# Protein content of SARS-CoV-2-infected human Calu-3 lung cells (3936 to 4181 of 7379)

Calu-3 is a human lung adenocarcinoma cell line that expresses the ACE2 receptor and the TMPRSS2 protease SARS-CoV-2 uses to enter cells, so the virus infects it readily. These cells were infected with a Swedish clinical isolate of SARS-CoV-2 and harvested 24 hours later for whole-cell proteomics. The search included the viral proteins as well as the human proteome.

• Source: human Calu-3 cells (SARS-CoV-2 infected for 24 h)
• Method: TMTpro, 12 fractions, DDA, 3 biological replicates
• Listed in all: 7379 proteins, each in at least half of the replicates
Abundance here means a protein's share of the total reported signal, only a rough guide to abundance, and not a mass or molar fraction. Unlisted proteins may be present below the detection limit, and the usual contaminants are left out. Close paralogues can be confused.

• IREB2 – Iron-responsive element-binding protein 2 | 18 ppm
• SLC38A2 – Sodium-coupled neutral amino acid symporter 2 | 18 ppm
• CPPED1 – Serine/threonine-protein phosphatase CPPED1 | 18 ppm
• SPRYD7 – SPRY domain-containing protein 7 | 18 ppm
• ROMO1 – Reactive oxygen species modulator 1 | 18 ppm
• AMACR – Alpha-methylacyl-CoA racemase | 18 ppm
• NUDT19 – Acyl-coenzyme A diphosphatase NUDT19 | 18 ppm
• CNOT10 – CCR4-NOT transcription complex subunit 10 | 18 ppm
• MOSPD2 – Motile sperm domain-containing protein 2 | 18 ppm
• IMP3 – U3 small nucleolar ribonucleoprotein protein IMP3 | 18 ppm
• ATP5MJ – ATP synthase F(0) complex subunit j, mitochondrial | 18 ppm
• PHKG2 – Phosphorylase b kinase gamma catalytic chain, liver/testis isoform | 18 ppm
• DNAJC21 – DnaJ homolog subfamily C member 21 | 18 ppm
• GPATCH8 – G patch domain-containing protein 8 | 18 ppm
• LDAH – Lipid droplet-associated hydrolase | 18 ppm
• SNX4 – Sorting nexin-4 | 18 ppm
• FNBP4 – Formin-binding protein 4 | 18 ppm
• ABRAXAS2 – BRISC complex subunit Abraxas 2 | 18 ppm
• SH3BP1 – SH3 domain-binding protein 1 | 18 ppm
• FKBP1A – Peptidyl-prolyl cis-trans isomerase FKBP1A | 18 ppm
• MRPL18 – Large ribosomal subunit protein uL18m | 18 ppm
• PTGR3 – Prostaglandin reductase 3 | 18 ppm
• SLC35F6 – Solute carrier family 35 member F6 | 17 ppm
• LANCL2 – LanC-like protein 2 | 17 ppm
• CBR3 – Carbonyl reductase [NADPH] 3 | 17 ppm
• GOLGA7 – Golgin subfamily A member 7 | 17 ppm
• RRP8 – Ribosomal RNA-processing protein 8 | 17 ppm
• EPS8L1 – Epidermal growth factor receptor kinase substrate 8-like protein 1 | 17 ppm
• LLGL1 – Lethal(2) giant larvae protein homolog 1 | 17 ppm
• SLU7 – Pre-mRNA-splicing factor SLU7 | 17 ppm
• GMPR2 – GMP reductase 2 | 17 ppm
• RMND1 – Required for meiotic nuclear division protein 1 homolog | 17 ppm
• EML2 – Echinoderm microtubule-associated protein-like 2 | 17 ppm
• UEVLD – Ubiquitin-conjugating enzyme E2 variant 3 | 17 ppm
• MTTP – Microsomal triglyceride transfer protein large subunit | 17 ppm
• PRIM2 – DNA primase large subunit | 17 ppm
• GINS2 – DNA replication complex GINS protein PSF2 | 17 ppm
• TMEM62 – Transmembrane protein 62 | 17 ppm
• ROR1 – Inactive tyrosine-protein kinase transmembrane receptor ROR1 | 17 ppm
• PUDP – Pseudouridine-5'-phosphatase | 17 ppm
• CASC3 – Protein CASC3 | 17 ppm
• GPR89B – Golgi pH regulator B | 17 ppm
• OSBPL2 – Oxysterol-binding protein-related protein 2 | 17 ppm
• GUK1 – Guanylate kinase | 17 ppm
• TRIM27 – Zinc finger protein RFP | 17 ppm
• TMLHE – Trimethyllysine dioxygenase, mitochondrial | 17 ppm
• SLC35A2 – UDP-galactose translocator | 17 ppm
• TLK2 – Serine/threonine-protein kinase tousled-like 2 | 17 ppm
• YIF1A – Protein YIF1A | 17 ppm
• MRPS11 – Small ribosomal subunit protein uS11m | 17 ppm
• EXOSC4 – Exosome complex component RRP41 | 17 ppm
• RELCH – RAB11-binding protein RELCH | 17 ppm
• PHKB – Phosphorylase b kinase regulatory subunit beta | 17 ppm
• USP3 – Ubiquitin carboxyl-terminal hydrolase 3 | 17 ppm
• STAT5B – Signal transducer and activator of transcription 5B | 17 ppm
• CFDP1 – Craniofacial development protein 1 | 17 ppm
• ACOX3 – Peroxisomal acyl-coenzyme A oxidase 3 | 17 ppm
• PAPSS2 – Bifunctional 3'-phosphoadenosine 5'-phosphosulfate synthase 2 | 17 ppm
• H1-2 – Histone H1.2 | 17 ppm
• NOMO2 – BOS complex subunit NOMO2 | 17 ppm
• AKAP17A – A-kinase anchor protein 17A | 17 ppm
• SCD – Stearoyl-CoA desaturase | 17 ppm
• TMEM68 – DGAT1/2-independent enzyme synthesizing storage lipids | 17 ppm
• SCO2 – Protein SCO2 homolog, mitochondrial | 17 ppm
• MACO1 – Macoilin | 17 ppm
• TERF2 – Telomeric repeat-binding factor 2 | 17 ppm
• AP1G2 – AP-1 complex subunit gamma-like 2 | 17 ppm
• RABL6 – Rab-like protein 6 | 17 ppm
• UBE2G2 – Ubiquitin-conjugating enzyme E2 G2 | 17 ppm
• ZNF148 – Zinc finger protein 148 | 17 ppm
• LXN – Latexin | 17 ppm
• SLC16A3 – Monocarboxylate transporter 4 | 17 ppm
• COBL – Protein cordon-bleu | 17 ppm
• SEC11C – Signal peptidase complex catalytic subunit SEC11C | 17 ppm
• PHLDB2 – Pleckstrin homology-like domain family B member 2 | 17 ppm
• RAPGEF6 – Rap guanine nucleotide exchange factor 6 | 17 ppm
• NOA1 – Nitric oxide-associated protein 1 | 17 ppm
• NEK9 – Serine/threonine-protein kinase Nek9 | 17 ppm
• UPP1 – Uridine phosphorylase 1 | 17 ppm
• SLC1A1 – Excitatory amino acid transporter 3 | 17 ppm
• RXRB – Retinoic acid receptor RXR-beta | 17 ppm
• HPS6 – BLOC-2 complex member HPS6 | 17 ppm
• TBC1D5 – TBC1 domain family member 5 | 17 ppm
• VTI1B – Vesicle transport through interaction with t-SNAREs homolog 1B | 17 ppm
• ISG20L2 – Interferon-stimulated 20 kDa exonuclease-like 2 | 17 ppm
• RAB11B – Ras-related protein Rab-11B | 17 ppm
• GLE1 – mRNA export factor GLE1 | 17 ppm
• QTRT2 – Queuine tRNA-ribosyltransferase accessory subunit 2 | 17 ppm
• DDR1 – Epithelial discoidin domain-containing receptor 1 | 17 ppm
• SMDT1 – Essential MCU regulator, mitochondrial | 17 ppm
• DNPH1 – 5-hydroxymethyl-dUMP N-hydrolase | 17 ppm
• GOLM2 – Protein GOLM2 | 17 ppm
• CCDC97 – Coiled-coil domain-containing protein 97 | 17 ppm
• HMGN5 – High mobility group nucleosome-binding domain-containing protein 5 | 17 ppm
• TRIM26 – Tripartite motif-containing protein 26 | 17 ppm
• COPS7A – COP9 signalosome complex subunit 7a | 17 ppm
• RPE – Ribulose-phosphate 3-epimerase | 17 ppm
• ERI1 – 3'-5' exoribonuclease 1 | 17 ppm
• CCDC12 – Coiled-coil domain-containing protein 12 | 17 ppm
• MAX – Protein max | 17 ppm
• TTK – Dual specificity protein kinase TTK | 17 ppm
• ALG8 – Dolichyl pyrophosphate Glc1Man9GlcNAc2 alpha-1,3-glucosyltransferase | 17 ppm
• GNG5 – Guanine nucleotide-binding protein G(I)/G(S)/G(O) subunit gamma-5 | 17 ppm
• BICD2 – Protein bicaudal D homolog 2 | 17 ppm
• TMEM222 – Transmembrane protein 222 | 17 ppm
• HDAC3 – Histone deacetylase 3 | 17 ppm
• RALBP1 – RalA-binding protein 1 | 17 ppm
• NFKB1 – Nuclear factor NF-kappa-B p105 subunit | 16 ppm
• JAK1 – Tyrosine-protein kinase JAK1 | 16 ppm
• NEDD4 – E3 ubiquitin-protein ligase NEDD4 | 16 ppm
• SERINC5 – Serine incorporator 5 | 16 ppm
• FABP1 – Fatty acid-binding protein, liver | 16 ppm
• UBE2R2 – Ubiquitin-conjugating enzyme E2 R2 | 16 ppm
• GABPA – GA-binding protein alpha chain | 16 ppm
• FADS1 – Acyl-CoA (8-3)-desaturase | 16 ppm
• PITHD1 – PITH domain-containing protein 1 | 16 ppm
• UBE4B – Ubiquitin conjugation factor E4 B | 16 ppm
• SLC27A1 – Long-chain fatty acid transport protein 1 | 16 ppm
• PLIN2 – Perilipin-2 | 16 ppm
• ZC3H7B – Zinc finger CCCH domain-containing protein 7B | 16 ppm
• NOM1 – Nucleolar MIF4G domain-containing protein 1 | 16 ppm
• RTN1 – Reticulon-1 | 16 ppm
• VAV2 – Guanine nucleotide exchange factor VAV2 | 16 ppm
• ACTR10 – Actin-related protein 10 | 16 ppm
• AFF4 – AF4/FMR2 family member 4 | 16 ppm
• MAZ – Myc-associated zinc finger protein | 16 ppm
• OPLAH – 5-oxoprolinase | 16 ppm
• AFAP1 – Actin filament-associated protein 1 | 16 ppm
• NUSAP1 – Nucleolar and spindle-associated protein 1 | 16 ppm
• CIAO2A – Cytosolic iron-sulfur assembly component 2A | 16 ppm
• QSOX1 – Sulfhydryl oxidase 1 | 16 ppm
• PRPF39 – Pre-mRNA-processing factor 39 | 16 ppm
• OGA – Protein O-GlcNAcase | 16 ppm
• CPS1 – Carbamoyl-phosphate synthase [ammonia], mitochondrial | 16 ppm
• DNAJC16 – DnaJ homolog subfamily C member 16 | 16 ppm
• TSSC4 – U5 small nuclear ribonucleoprotein TSSC4 | 16 ppm
• BAX – Apoptosis regulator BAX | 16 ppm
• TAB1 – TGF-beta-activated kinase 1 and MAP3K7-binding protein 1 | 16 ppm
• TRAF2 – TNF receptor-associated factor 2 | 16 ppm
• SGPP1 – Sphingosine-1-phosphate phosphatase 1 | 16 ppm
• SLC20A2 – Sodium-dependent phosphate transporter 2 | 16 ppm
• USP28 – Ubiquitin carboxyl-terminal hydrolase 28 | 16 ppm
• ENPP4 – Bis(5'-adenosyl)-triphosphatase ENPP4 | 16 ppm
• GNA12 – Guanine nucleotide-binding protein subunit alpha-12 | 16 ppm
• GTF2H1 – General transcription factor IIH subunit 1 | 16 ppm
• FKBP15 – FK506-binding protein 15 | 16 ppm
• BABAM1 – BRISC and BRCA1-A complex member 1 | 16 ppm
• RNASEH2B – Ribonuclease H2 subunit B | 16 ppm
• NSMCE1 – Non-structural maintenance of chromosomes element 1 homolog | 16 ppm
• QPCTL – Glutaminyl-peptide cyclotransferase-like protein | 16 ppm
• SBF1 – Myotubularin-related protein 5 | 16 ppm
• AIF1L – Allograft inflammatory factor 1-like | 16 ppm
• NVL – Nuclear valosin-containing protein-like | 16 ppm
• DNMT3A – DNA (cytosine-5)-methyltransferase 3A | 16 ppm
• TYMS – Thymidylate synthase | 16 ppm
• MPI – Mannose-6-phosphate isomerase | 16 ppm
• RREB1 – Ras-responsive element-binding protein 1 | 16 ppm
• LIPH – Lipase member H | 16 ppm
• CNOT11 – CCR4-NOT transcription complex subunit 11 | 16 ppm
• MRPL55 – Large ribosomal subunit protein mL55 | 16 ppm
• SERF2 – Small EDRK-rich factor 2 | 16 ppm
• NFRKB – Nuclear factor related to kappa-B-binding protein | 16 ppm
• GSE1 – Genetic suppressor element 1 | 16 ppm
• OTUD4 – OTU domain-containing protein 4 | 16 ppm
• MAPKAPK3 – MAP kinase-activated protein kinase 3 | 16 ppm
• SFXN2 – Sideroflexin-2 | 16 ppm
• SETD2 – Histone-lysine N-methyltransferase SETD2 | 16 ppm
• ASCC1 – Activating signal cointegrator 1 complex subunit 1 | 16 ppm
• OSBPL11 – Oxysterol-binding protein-related protein 11 | 16 ppm
• ETV6 – Transcription factor ETV6 | 16 ppm
• HIKESHI – Protein Hikeshi | 16 ppm
• CREG1 – Protein CREG1 | 16 ppm
• ANKRD17 – Ankyrin repeat domain-containing protein 17 | 16 ppm
• NPM3 – Nucleoplasmin-3 | 16 ppm
• ECD – Protein ecdysoneless homolog | 16 ppm
• TCEAL4 – Transcription elongation factor A protein-like 4 | 15 ppm
• TTI2 – TELO2-interacting protein 2 | 15 ppm
• GCC1 – GRIP and coiled-coil domain-containing protein 1 | 15 ppm
• SAP130 – Histone deacetylase complex subunit SAP130 | 15 ppm
• YEATS4 – YEATS domain-containing protein 4 | 15 ppm
• ZCRB1 – Zinc finger CCHC-type and RNA-binding motif-containing protein 1 | 15 ppm
• TMEM223 – Transmembrane protein 223 | 15 ppm
• CASP4 – Caspase-4 | 15 ppm
• PTGS2 – Prostaglandin G/H synthase 2 | 15 ppm
• QNG1 – Queuosine 5'-phosphate N-glycosylase/hydrolase | 15 ppm
• KANK1 – KN motif and ankyrin repeat domain-containing protein 1 | 15 ppm
• PIP4K2B – Phosphatidylinositol 5-phosphate 4-kinase type-2 beta | 15 ppm
• ITFG1 – T-cell immunomodulatory protein | 15 ppm
• DHRS11 – Dehydrogenase/reductase SDR family member 11 | 15 ppm
• GATA6 – Transcription factor GATA-6 | 15 ppm
• ANKRD54 – Ankyrin repeat domain-containing protein 54 | 15 ppm
• DIAPH2 – Protein diaphanous homolog 2 | 15 ppm
• MED15 – Mediator of RNA polymerase II transcription subunit 15 | 15 ppm
• B4GALT1 – Beta-1,4-galactosyltransferase 1 | 15 ppm
• PPOX – Protoporphyrinogen oxidase | 15 ppm
• XPO6 – Exportin-6 | 15 ppm
• SORBS3 – Vinexin | 15 ppm
• TRAPPC6B – Trafficking protein particle complex subunit 6B | 15 ppm
• MID1 – E3 ubiquitin-protein ligase Midline-1 | 15 ppm
• HPGD – 15-hydroxyprostaglandin dehydrogenase [NAD(+)] | 15 ppm
• ZMYM4 – Zinc finger MYM-type protein 4 | 15 ppm
• ZBTB7B – Zinc finger and BTB domain-containing protein 7B | 15 ppm
• SMTN – Smoothelin | 15 ppm
• POGLUT2 – Protein O-glucosyltransferase 2 | 15 ppm
• DDX49 – Probable ATP-dependent RNA helicase DDX49 | 15 ppm
• TMEM263 – Transmembrane protein 263 | 15 ppm
• TMC4 – Voltage-gated chloride channel TMC4 | 15 ppm
• ARHGEF7 – Rho guanine nucleotide exchange factor 7 | 15 ppm
• CAVIN1 – Caveolae-associated protein 1 | 15 ppm
• ATG9A – Autophagy-related protein 9A | 15 ppm
• ZMYND11 – Zinc finger MYND domain-containing protein 11 | 15 ppm
• TMEM65 – Transmembrane protein 65 | 15 ppm
• GRB10 – Growth factor receptor-bound protein 10 | 15 ppm
• SMC5 – Structural maintenance of chromosomes protein 5 | 15 ppm
• UBE2S – Ubiquitin-conjugating enzyme E2 S | 15 ppm
• GNG12 – Guanine nucleotide-binding protein G(I)/G(S)/G(O) subunit gamma-12 | 15 ppm
• ICMT – Protein-S-isoprenylcysteine O-methyltransferase | 15 ppm
• MAP1LC3B – Microtubule-associated protein 1 light chain 3 beta | 15 ppm
• ASRGL1 – Isoaspartyl peptidase/L-asparaginase | 15 ppm
• VPS33B – Vacuolar protein sorting-associated protein 33B | 15 ppm
• PLEKHG3 – Pleckstrin homology domain-containing family G member 3 | 15 ppm
• RNASEH2A – Ribonuclease H2 subunit A | 15 ppm
• LRRFIP2 – Leucine-rich repeat flightless-interacting protein 2 | 15 ppm
• RAB39A – Ras-related protein Rab-39A | 15 ppm
• SOWAHC – Ankyrin repeat domain-containing protein SOWAHC | 15 ppm
• CASP6 – Caspase-6 | 15 ppm
• SURF4 – Surfeit locus protein 4 | 15 ppm
• LRRC41 – Leucine-rich repeat-containing protein 41 | 15 ppm
• LTV1 – Protein LTV1 homolog | 15 ppm
• MCEE – Methylmalonyl-CoA epimerase, mitochondrial | 15 ppm
• C11orf68 – UPF0696 protein C11orf68 | 15 ppm
• GINS1 – DNA replication complex GINS protein PSF1 | 15 ppm
• MTG1 – Mitochondrial ribosome-associated GTPase 1 | 15 ppm
• ANAPC2 – Anaphase-promoting complex subunit 2 | 15 ppm
• GBE1 – 1,4-alpha-glucan-branching enzyme | 15 ppm
• POLG – DNA polymerase subunit gamma-1 | 15 ppm
• RHOT1 – Mitochondrial Rho GTPase 1 | 15 ppm
• KCMF1 – E3 ubiquitin-protein ligase KCMF1 | 15 ppm
• PYCR3 – Pyrroline-5-carboxylate reductase 3 | 15 ppm
• CKS1B – Cyclin-dependent kinases regulatory subunit 1 | 15 ppm
• CCZ1B – Vacuolar fusion protein CCZ1 homolog B | 15 ppm
• ATP8B1 – Phospholipid-transporting ATPase IC | 15 ppm
• BAG5 – BAG family molecular chaperone regulator 5 | 15 ppm
• EIF4E2 – Eukaryotic translation initiation factor 4E type 2 | 15 ppm
• NAT14 – Probable N-acetyltransferase 14 | 15 ppm
• MRPL54 – Large ribosomal subunit protein mL54 | 15 ppm